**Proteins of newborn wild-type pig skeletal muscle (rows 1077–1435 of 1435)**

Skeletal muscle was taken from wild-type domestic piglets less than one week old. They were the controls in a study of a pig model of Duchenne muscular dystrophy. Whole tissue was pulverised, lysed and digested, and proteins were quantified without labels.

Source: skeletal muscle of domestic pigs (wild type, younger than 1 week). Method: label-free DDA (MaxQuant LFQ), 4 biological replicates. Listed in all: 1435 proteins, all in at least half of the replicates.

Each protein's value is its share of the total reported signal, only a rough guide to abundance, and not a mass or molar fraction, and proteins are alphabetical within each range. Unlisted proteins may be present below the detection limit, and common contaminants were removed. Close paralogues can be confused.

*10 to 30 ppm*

| Id | Name |
| --- | --- |
| ACADS | Short-chain specific acyl-CoA dehydrogenase, mitochondrial |
| ACP1 | Low molecular weight phosphotyrosine protein phosphatase |
| COPB1 | Coatomer subunit beta |
| DCPS | m7GpppX diphosphatase |
| DSTN | Destrin |
| FUNDC2 | FUN14 domain-containing protein 2 |
| GALM | Galactose mutarotase |
| GLUL | Glutamine synthetase |
| HEBP1 | Heme-binding protein 1 |
| ITGB1BP2 | Integrin beta-1-binding protein 2 |
| NAMPT | Nicotinamide phosphoribosyltransferase |
| NP_001014971.1 | collagen alpha-1(V) chain precursor |
| NP_001038019.1 | NADH dehydrogenase |
| NP_001038049.1 | quinone oxidoreductase |
| NP_001090990.2 | membrane-associated progesterone receptor component 2 |
| NP_001098770.1 | COP9 signalosome complex subunit 5 |
| NP_001116620.1 | probable aminopeptidase NPEPL1 |
| NP_001124446.1 | stromal interaction molecule 1 precursor |
| NP_001131101.1 | endoplasmic reticulum resident protein 44 precursor |
| NP_001138374.1 | proteasome subunit beta type-3 |
| NP_001138857.1 | dynein light chain Tctex-type 1 |
| NP_001157478.1 | protein AMBP precursor |
| NP_001161122.1 | S-adenosylmethionine synthase isoform type-2 |
| NP_001161893.1 | endophilin-B1 |
| NP_001172064.1 | actin-related protein 2/3 complex subunit 3 |
| NP_001172092.1 | enhancer of rudimentary homolog |
| NP_001172096.1 | signal sequence receptor, alpha |
| NP_001177142.1 | small nuclear ribonucleoprotein F |
| NP_001177145.1 | diablo homolog, mitochondrial |
| NP_001177146.1 | plasminogen receptor (KT) |
| NP_001230226.1 | collagen alpha-1(III) chain precursor |
| NP_001230486.1 | D-dopachrome decarboxylase |
| NP_001230736.1 | peptidyl-prolyl cis-trans isomerase FKBP10 precursor |
| NP_001230751.1 | aflatoxin B1 aldehyde reductase member 2 |
| NP_001230796.1 | ruvB-like 2 |
| NP_001230831.1 | protein phosphatase 1 regulatory subunit 7 |
| NP_001230850.1 | sperm-associated antigen 7 |
| NP_001231011.1 | enoyl- |
| NP_001231015.1 | eukaryotic translation initiation factor 3 subunit L |
| NP_001231072.1 | sorcin isoform 2 |
| NP_001231278.1 | eukaryotic translation initiation factor 1A, Y-linked |
| NP_001231300.1 | peptidyl-prolyl cis-trans isomerase NIMA-interacting 1 |
| NP_001231322.1 | ribosome maturation protein SBDS |
| NP_001231793.1 | mitochondrial pyruvate carrier 1 |
| NP_001231869.1 | uroporphyrinogen decarboxylase |
| NP_001239143.1 | ADP-ribosylation factor-like protein 8B |
| NP_001280073.1 | phosphorylase b kinase gamma catalytic chain, skeletal muscle/heart isoform |
| NP_001302503.1 | glutathione S-transferase kappa 1 |
| NP_001302677.1 | mitochondrial import receptor subunit TOM40 homolog |
| NP_998952.1 | alpha-1-antichymotrypsin 2 precursor |
| NP_999319.2 | thioredoxin reductase 1, cytoplasmic |
| P51525 | Prophenin-2 |
| PCCA | Propionyl-CoA carboxylase alpha chain, mitochondrial |
| PDXK | Pyridoxal kinase |
| PPP1R14B | Protein phosphatase 1 regulatory subunit 14B |
| PPP2R2A | Serine/threonine-protein phosphatase 2A 55 kDa regulatory subunit B alpha isoform |
| PRKAA2 | 5'-AMP-activated protein kinase catalytic subunit alpha-2 |
| PRKAG1 | 5'-AMP-activated protein kinase subunit gamma-1 |
| PSME1 | Proteasome activator complex subunit 1 |
| QKI | KH domain-containing RNA-binding protein QKI |
| RPS26 | Small ribosomal subunit protein eS26 |
| STMN1 | Stathmin |
| THOP1 | Thimet oligopeptidase |
| XP_001927300.5 | A-kinase anchor protein 12 |
| XP_001927584.1 | coatomer subunit zeta-1 isoform X2 |
| XP_001928080.1 | mitotic checkpoint protein BUB3 isoform X2 |
| XP_001928995.1 | astrocytic phosphoprotein PEA-15 |
| XP_001929053.1 | putative acyl-coenzyme A thioesterase 6 |
| XP_001929185.1 | eukaryotic translation initiation factor 2 subunit 2 |
| XP_001929525.3 | mitogen-activated protein kinase 14 isoform X1 |
| XP_001929601.1 | heparin cofactor 2 |
| XP_003122256.1 | endonuclease G, mitochondrial |
| XP_003122635.3 | splicing factor 1 |
| XP_003123385.1 | phenylalanine--tRNA ligase alpha subunit isoform X2 |
| XP_003123542.1 | 6-phosphogluconolactonase isoform X1 |
| XP_003123584.1 | coatomer subunit epsilon |
| XP_003123949.1 | isochorismatase domain-containing protein 1 |
| XP_003124081.1 | histidine--tRNA ligase, cytoplasmic isoform X2 |
| XP_003126645.3 | tubulin alpha-8 chain |
| XP_003127291.1 | SUMO-activating enzyme subunit 1 isoform X1 |
| XP_003127326.2 | branched-chain-amino-acid aminotransferase, mitochondrial isoform X3 |
| XP_003127676.1 | EF-hand domain-containing protein D2 |
| XP_003128033.2 | UPF0587 protein C1orf123 homolog |
| XP_003129218.4 | ATP-binding cassette sub-family E member 1 isoform X2 |
| XP_003129362.1 | eukaryotic translation initiation factor 4E isoform X2 |
| XP_003129897.3 | mitochondrial import inner membrane translocase subunit Tim8 B |
| XP_003131429.1 | cytochrome c oxidase assembly factor 3 homolog, mitochondrial |
| XP_003131925.1 | thioredoxin domain-containing protein 17 |
| XP_003133809.1 | COP9 signalosome complex subunit 8 |
| XP_003134450.6 | charged multivesicular body protein 4b |
| XP_003134971.2 | cytochrome c-type heme lyase |
| XP_003353965.2 | reticulocalbin-1 |
| XP_003354023.1 | guanidinoacetate N-methyltransferase isoform X9 |
| XP_003354404.1 | calcium/calmodulin-dependent protein kinase type II subunit alpha isoform X5 |
| XP_003356657.1 | protein CutA isoform X2 |
| XP_003357800.1 | ras-related protein Rab-18 isoform X1 |
| XP_003358743.1 | DCN1-like protein 1 isoform X1 |
| XP_003481553.2 | lipoamide acyltransferase component of branched-chain alpha-keto acid dehydrogenase complex, mitochondrial isoform X2 |
| XP_003482893.1 | malignant T-cell-amplified sequence 1 |
| XP_003483187.1 | glycerol-3-phosphate dehydrogenase 1-like protein |
| XP_003483226.1 | mitochondrial carnitine/acylcarnitine carrier protein |
| XP_005653595.2 | kinesin light chain 1 isoform X9 |
| XP_005654087.1 | profilin-2 isoform X1 |
| XP_005654787.1 | cdc42-interacting protein 4 isoform X1 |
| XP_005656340.1 | reticulocalbin-2 isoform X2 |
| XP_005656706.1 | prolargin |
| XP_005656840.2 | isoleucine--tRNA ligase, mitochondrial |
| XP_005657006.1 | synaptic vesicle membrane protein VAT-1 homolog |
| XP_005660570.2 | serine/threonine-protein phosphatase 2A activator isoform X2 |
| XP_005660847.1 | UBX domain-containing protein 1 |
| XP_005661508.1 | vesicular integral-membrane protein VIP36 isoform X1 |
| XP_005661932.1 | 28 kDa heat- and acid-stable phosphoprotein |
| XP_005662547.2 | glutamine--fructose-6-phosphate aminotransferase |
| XP_005663495.1 | protein S100-A10 isoform X1 |
| XP_005663867.1 | thiosulfate sulfurtransferase isoform X2 |
| XP_005663884.2 | thioredoxin, mitochondrial isoform X1 |
| XP_005664641.1 | 26S proteasome non-ATPase regulatory subunit 8 |
| XP_005666247.1 | protein transport protein Sec23A |
| XP_005668301.1 | isopentenyl-diphosphate Delta-isomerase 1 isoform X2 |
| XP_005668474.1 | plastin-2 |
| XP_005668506.1 | protein SGT1 homolog |
| XP_005671982.1 | lupus La protein |
| XP_013837621.1 | elongation factor G, mitochondrial isoform X2 |
| XP_013839444.1 | 1-acyl-sn-glycerol-3-phosphate acyltransferase epsilon isoform X1 |
| XP_013841261.2 | transcriptional activator protein Pur-beta |
| XP_013841770.2 | stomatin-like protein 2, mitochondrial |
| XP_013844819.1 | 3-hydroxybutyrate dehydrogenase type 2 |
| XP_013847913.2 | ezrin |
| XP_013852265.1 | microsomal glutathione S-transferase 3 isoform X1 |
| XP_013852513.1 | ubiquitin-associated protein 2-like isoform X1 |
| XP_020918452.1 | neural cell adhesion molecule 1 isoform X1 |
| XP_020918538.1 | platelet-activating factor acetylhydrolase IB subunit beta |
| XP_020918614.1 | hypoxia up-regulated protein 1 isoform X7 |
| XP_020920163.1 | voltage-dependent L-type calcium channel subunit alpha-1S |
| XP_020920809.1 | phosphoserine aminotransferase |
| XP_020921111.1 | calcium uptake protein 2, mitochondrial isoform X1 |
| XP_020922048.1 | COP9 signalosome complex subunit 1 isoform X1 |
| XP_020922114.1 | 39S ribosomal protein L12, mitochondrial isoform X2 |
| XP_020922136.1 | acidic leucine-rich nuclear phosphoprotein 32 family member B |
| XP_020922347.1 | 60S ribosomal protein L38 |
| XP_020922627.1 | alanyl-tRNA editing protein Aarsd1 |
| XP_020923176.1 | coronin-6 |
| XP_020923221.1 | phosphatidylinositol transfer protein alpha isoform isoform X3 |
| XP_020923285.1 | clustered mitochondria protein homolog isoform X4 |
| XP_020923424.1 | delta-aminolevulinic acid dehydratase |
| XP_020923614.1 | microfibril-associated glycoprotein 4 |
| XP_020923641.1 | protein flightless-1 homolog isoform X1 |
| XP_020923719.1 | dual specificity mitogen-activated protein kinase kinase 3 isoform X6 |
| XP_020923854.1 | FYVE and coiled-coil domain-containing protein 1 isoform X1 |
| XP_020924225.1 | catenin beta-1 isoform X1 |
| XP_020925101.1 | ruvB-like 1 isoform X1 |
| XP_020925123.1 | protein CDV3 homolog |
| XP_020925259.1 | eukaryotic translation initiation factor 2A isoform X1 |
| XP_020925316.1 | muscleblind-like protein 1 isoform X13 |
| XP_020925795.1 | serine/threonine-protein kinase PAK 2 |
| XP_020926708.1 | splicing factor U2AF 35 kDa subunit isoform X2 |
| XP_020926871.1 | ubiquitin carboxyl-terminal hydrolase 13 isoform X1 |
| XP_020926910.1 | lipoma-preferred partner |
| XP_020927197.1 | collagen alpha-1(XVIII) chain isoform X9 |
| XP_020928261.1 | methylmalonyl-CoA epimerase, mitochondrial isoform X1 |
| XP_020928849.1 | xaa-Pro aminopeptidase 1 isoform X4 |
| XP_020928969.1 | palladin isoform X2 |
| XP_020929600.1 | serine/threonine-protein phosphatase PGAM5, mitochondrial isoform X2 |
| XP_020930230.1 | erlin-2 isoform X2 |
| XP_020930487.1 | Golgi reassembly-stacking protein 2 |
| XP_020930925.1 | vigilin |
| XP_020931439.1 | glycerol-3-phosphate dehydrogenase, mitochondrial isoform X3 |
| XP_020931922.1 | 3-hydroxyisobutyryl-CoA hydrolase, mitochondrial isoform X1 |
| XP_020932809.1 | guanine nucleotide-binding protein G(s) subunit alpha isoform X1 |
| XP_020933851.1 | casein kinase II subunit alpha |
| XP_020934513.1 | putative RNA-binding protein Luc7-like 2 isoform X8 |
| XP_020934877.1 | ras-related protein Ral-A isoform X1 |
| XP_020936417.1 | emerin isoform X2 |
| XP_020936491.1 | acyl-coenzyme A thioesterase 9, mitochondrial isoform X1 |
| XP_020937147.1 | target of Myb protein 1 isoform X3 |
| XP_020937850.1 | small nuclear ribonucleoprotein-associated protein N isoform X1 |
| XP_020938290.1 | cysteine--tRNA ligase, cytoplasmic isoform X1 |
| XP_020938823.1 | very-long-chain 3-oxoacyl-CoA reductase isoform X1 |
| XP_020938978.1 | eukaryotic translation initiation factor 4 gamma 2, partial |
| XP_020939193.1 | 60S ribosomal protein L18a isoform X2 |
| XP_020939350.1 | very-long-chain enoyl-CoA reductase isoform X2 |
| XP_020940899.1 | rho GTPase-activating protein 1 isoform X2 |
| XP_020941796.1 | kinectin isoform X14 |
| XP_020941824.1 | myosin-11 |
| XP_020942201.1 | 5-demethoxyubiquinone hydroxylase, mitochondrial isoform X2 |
| XP_020942852.1 | eukaryotic translation initiation factor 5B isoform X2 |
| XP_020943018.1 | dynactin subunit 1 isoform X11 |
| XP_020943073.1 | NFU1 iron-sulfur cluster scaffold homolog, mitochondrial isoform X3 |
| XP_020943263.1 | serine/arginine-rich splicing factor 7 isoform X6 |
| XP_020944195.1 | chromatin target of PRMT1 protein isoform X5 |
| XP_020946648.1 | microfibrillar-associated protein 5 isoform X3 |
| XP_020947137.1 | SUN domain-containing protein 2 isoform X1 |
| XP_020947226.1 | transmembrane protein 263 |
| XP_020947403.1 | chromobox protein homolog 5 |
| XP_020947526.1 | methionine--tRNA ligase, cytoplasmic isoform X2 |
| XP_020947615.1 | methionine-R-sulfoxide reductase B3 isoform X2 |
| XP_020947869.1 | branched-chain-amino-acid aminotransferase, cytosolic isoform X3 |
| XP_020948160.1 | cat eye syndrome critical region protein 5 |
| XP_020949519.1 | 26S proteasome non-ATPase regulatory subunit 7 |
| XP_020949568.1 | anamorsin |
| XP_020949730.1 | FH1/FH2 domain-containing protein 1 isoform X2 |
| XP_020951332.1 | regulator of chromosome condensation isoform X4 |
| XP_020951579.1 | proteasome subunit beta type-2 |
| XP_020951588.1 | thyroid hormone receptor-associated protein 3 |
| XP_020951683.1 | AFG3-like protein 2 |
| XP_020951902.1 | dystrobrevin alpha isoform X8 |
| XP_020953078.1 | NEDD8-conjugating enzyme Ubc12 |
| XP_020954559.1 | alpha-protein kinase 3 |
| XP_020954760.1 | E3 ubiquitin-protein ligase ARIH1 isoform X1 |
| XP_020955330.1 | serpin A3-8 |
| XP_020956533.1 | C-terminal-binding protein 1 isoform X5 |
| XP_020957374.1 | inorganic pyrophosphatase 2, mitochondrial isoform X3 |
| XP_020957516.1 | protein transport protein Sec31A isoform X26 |
| XP_020957538.1 | heterogeneous nuclear ribonucleoprotein D-like isoform X2 |
| XP_020958330.1 | mitochondrial import inner membrane translocase subunit Tim9 |

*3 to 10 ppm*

| Gene or accession | Name |
| --- | --- |
| ABCF1 | ATP-binding cassette sub-family F member 1 |
| APEH | Acylamino-acid-releasing enzyme |
| ATP1A1 | Sodium/potassium-transporting ATPase subunit alpha-1 |
| CASP3 | Caspase-3 |
| CHORDC1 | Cysteine and histidine-rich domain-containing protein 1 |
| CLU | Clusterin |
| COPS6 | COP9 signalosome complex subunit 6 |
| FTH1 | Ferritin heavy chain |
| INHCA | Inhibitor of carbonic anhydrase |
| MMUT | Methylmalonyl-CoA mutase, mitochondrial |
| NAXE | NAD(P)H-hydrate epimerase |
| NLN | Neurolysin, mitochondrial |
| NP_001020395.1 | mitogen-activated protein kinase 12 |
| NP_001026967.1 | FAS-associated death domain protein |
| NP_001027551.1 | mps one binder kinase activator-like 3 |
| NP_001041535.1 | jupiter microtubule associated homolog 2 |
| NP_001098771.1 | COP9 signalosome complex subunit 2 |
| NP_001098778.1 | NAD-dependent protein deacylase sirtuin-5, mitochondrial |
| NP_001116576.1 | cathepsin Z precursor |
| NP_001124208.1 | bifunctional purine biosynthesis protein ATIC |
| NP_001127826.1 | actin-related protein 2 |
| NP_001153565.1 | protein arginine N-methyltransferase 5 |
| NP_001172108.1 | prefoldin subunit 6 |
| NP_001177132.1 | U1 small nuclear ribonucleoprotein C |
| NP_001185852.2 | chloride intracellular channel protein 5 |
| NP_001189469.1 | transmembrane emp24 domain-containing protein 7 precursor |
| NP_001191702.1 | A-kinase anchor protein 1, mitochondrial |
| NP_001230413.1 | neutral cholesterol ester hydrolase 1 |
| NP_001230549.1 | cytoplasmic dynein 1 light intermediate chain 2 |
| NP_001231022.1 | glucosamine-6-phosphate isomerase 1 |
| NP_001231091.1 | sorbitol dehydrogenase |
| NP_001231169.1 | rho GDP-dissociation inhibitor 2 |
| NP_001231187.1 | NADP-dependent malic enzyme, mitochondrial |
| NP_001231554.1 | glutathione synthetase |
| NP_001243708.1 | RAC-beta serine/threonine-protein kinase |
| NP_999309.1 | peroxiredoxin-5, mitochondrial |
| NP_999535.1 | adiponectin precursor |
| NRAS | GTPase NRas |
| PALMD | Palmdelphin |
| PGM3 | Phosphoacetylglucosamine mutase |
| PSME2 | Proteasome activator complex subunit 2 |
| SRSF1 | Serine/arginine-rich splicing factor 1 |
| VTN | Vitronectin |
| XP_001925038.3 | myelin protein P0 |
| XP_001925482.1 | RNA-binding protein 24 |
| XP_001926622.4 | mitochondrial 10-formyltetrahydrofolate dehydrogenase |
| XP_001927667.1 | laforin isoform X1 |
| XP_001928729.1 | malectin |
| XP_001929313.3 | cytosolic purine 5-nucleotidase |
| XP_003123072.2 | U6 snRNA-associated Sm-like protein LSm7 |
| XP_003124018.1 | heterogeneous nuclear ribonucleoprotein A0 |
| XP_003125345.1 | prolactin regulatory element-binding protein |
| XP_003126304.1 | SAP domain-containing ribonucleoprotein |
| XP_003128096.3 | 4-hydroxyphenylpyruvate dioxygenase-like protein |
| XP_003128594.1 | magnesium-dependent phosphatase 1 |
| XP_003134928.3 | nudC domain-containing protein 3 isoform X2 |
| XP_003356046.1 | ras-related protein R-Ras |
| XP_003356172.1 | pantothenate kinase 4 |
| XP_003356251.2 | acyl-protein thioesterase 2 |
| XP_003356782.2 | heat shock-related 70 kDa protein 2 |
| XP_003356928.1 | small integral membrane protein 20 isoform X2 |
| XP_003357009.1 | immunoglobulin J chain |
| XP_003358222.2 | polymerase delta-interacting protein 2 |
| XP_003359754.1 | COP9 signalosome complex subunit 9 |
| XP_003483500.1 | splicing factor 3A subunit 1 |
| XP_005652964.1 | acetolactate synthase-like protein isoform X2 |
| XP_005653913.2 | septin-9 |
| XP_005655824.1 | vacuolar protein sorting-associated protein 4A isoform X2 |
| XP_005655974.2 | persulfide dioxygenase ETHE1, mitochondrial |
| XP_005656108.2 | hydroxymethylglutaryl-CoA lyase, mitochondrial isoform X3 |
| XP_005656508.1 | legumain |
| XP_005661793.1 | prefoldin subunit 1 |
| XP_005662805.1 | isoamyl acetate-hydrolyzing esterase 1 homolog isoform X2 |
| XP_005670809.2 | coronin-1C |
| XP_005671069.2 | ankyrin-3 |
| XP_005671467.1 | nucleolar and coiled-body phosphoprotein 1 isoform X3 |
| XP_005674066.1 | translocon-associated protein subunit delta isoform X2 |
| XP_013833683.1 | mitochondrial inner membrane protein OXA1L, partial |
| XP_013835330.1 | thiamin pyrophosphokinase 1 isoform X8 |
| XP_013841474.1 | phospholipase A-2-activating protein isoform X2 |
| XP_013842153.1 | sorting nexin-2 isoform X2 |
| XP_013845921.1 | MMS19 nucleotide excision repair protein homolog |
| XP_013850661.1 | transcriptional activator protein Pur-alpha |
| XP_013851443.1 | pentatricopeptide repeat domain-containing protein 3, mitochondrial isoform X3 |
| XP_020918085.1 | nuclear mitotic apparatus protein 1 isoform X2 |
| XP_020919590.1 | protein cordon-bleu |
| XP_020920352.1 | ubiquitin-associated protein 2 isoform X3 |
| XP_020921945.1 | centromere protein V isoform X1 |
| XP_020922088.1 | ethanolamine-phosphate cytidylyltransferase isoform X2 |
| XP_020922135.1 | nuclear protein localization protein 4 homolog |
| XP_020923708.1 | dehydrogenase/reductase SDR family member 7B isoform X2 |
| XP_020924292.1 | transformer-2 protein homolog beta isoform X2 |
| XP_020925039.1 | transmembrane protein 43 |
| XP_020925065.1 | acyl-CoA dehydrogenase family member 9, mitochondrial isoform X2 |
| XP_020925479.1 | kynurenine--oxoglutarate transaminase 1 isoform X6 |
| XP_020925723.1 | dynamin-like 120 kDa protein, mitochondrial isoform X2 |
| XP_020926052.1 | mycophenolic acid acyl-glucuronide esterase, mitochondrial isoform X2 |
| XP_020926701.1 | NADH dehydrogenase |
| XP_020926912.1 | uridine 5-monophosphate synthase |
| XP_020927153.1 | acidic amino acid decarboxylase GADL1 isoform X1 |
| XP_020927581.1 | mitogen-activated protein kinase 1 isoform X1 |
| XP_020930173.1 | basic leucine zipper and W2 domain-containing protein 1 isoform X1 |
| XP_020930866.1 | tensin-1 |
| XP_020932218.1 | carboxymethylenebutenolidase homolog isoform X1 |
| XP_020932553.1 | clathrin interactor 1 isoform X2 |
| XP_020933264.1 | tumor protein D54 isoform X4 |
| XP_020933461.1 | RNA-binding protein Raly isoform X1 |
| XP_020933877.1 | laminin subunit alpha-5 isoform X2 |
| XP_020933942.1 | RNA-binding protein 39 isoform X7 |
| XP_020934043.1 | core histone macro-H2A.1 isoform X4 |
| XP_020934259.1 | single-stranded DNA-binding protein, mitochondrial isoform X3 |
| XP_020934607.1 | 39S ribosomal protein L49, mitochondrial isoform X1 |
| XP_020934835.1 | bisphosphoglycerate mutase |
| XP_020935334.1 | N-alpha-acetyltransferase 10 isoform X1 |
| XP_020936813.1 | mitochondrial-processing peptidase subunit alpha |
| XP_020938775.1 | CUGBP Elav-like family member 1 isoform X10 |
| XP_020939033.1 | obscurin isoform X29 |
| XP_020939239.1 | trimeric intracellular cation channel type A |
| XP_020939371.1 | nuclear factor 1 X-type isoform X8 |
| XP_020940092.1 | clathrin light chain B isoform X4 |
| XP_020940437.1 | pterin-4-alpha-carbinolamine dehydratase 2 |
| XP_020942451.1 | 60S ribosomal protein L3-like isoform X3 |
| XP_020943278.1 | atlastin-2 isoform X9 |
| XP_020944149.1 | syntenin-1 isoform X1 |
| XP_020944311.1 | adenosylhomocysteinase 2 isoform X2 |
| XP_020946564.1 | cleavage and polyadenylation specificity factor subunit 6 isoform X4 |
| XP_020946892.1 | integrin alpha-7 |
| XP_020947456.1 | ras-related protein Rab-5B |
| XP_020947487.1 | SH3 and cysteine-rich domain-containing protein 3 isoform X1 |
| XP_020948470.1 | protein phosphatase 1 regulatory subunit 12A |
| XP_020949289.1 | acyl-CoA synthetase family member 3, mitochondrial isoform X3 |
| XP_020950058.1 | latent-transforming growth factor beta-binding protein 4 |
| XP_020950221.1 | vasodilator-stimulated phosphoprotein isoform X4 |
| XP_020950419.1 | AP-2 complex subunit alpha-1 isoform X2 |
| XP_020950890.1 | leucine-rich repeat-containing protein 47 |
| XP_020951648.1 | cytosolic 5-nucleotidase 1A |
| XP_020952399.1 | nuclear autoantigenic sperm protein isoform X1 |
| XP_020952711.1 | glycine cleavage system H protein, mitochondrial |
| XP_020955548.1 | striatin-3 isoform X5 |
| XP_020956467.1 | wolframin |

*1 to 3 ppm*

| Id | Description |
| --- | --- |
| XP_020923187.1 | nucleoredoxin |
| XP_020923359.1 | ubiquitin-conjugating enzyme E2 G1 |
| XP_020934292.1 | staphylococcal nuclease domain-containing protein 1 |
| XP_020940149.1 | thrombospondin-4 |